# PTPRA (Receptor-type tyrosine-protein phosphatase alpha), Equus caballus

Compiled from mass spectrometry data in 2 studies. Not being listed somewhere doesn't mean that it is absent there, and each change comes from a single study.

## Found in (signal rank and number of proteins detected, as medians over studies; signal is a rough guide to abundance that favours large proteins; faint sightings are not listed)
superficial digital flexor tendon  rank 1800 of 4600 (1 study)
deep digital flexor tendon  rank 1700 of 3900 (1 study)
articular cartilage  rank 1600 of 3000 (1 study)
common digital extensor tendon  rank 2000 of 3800 (1 study)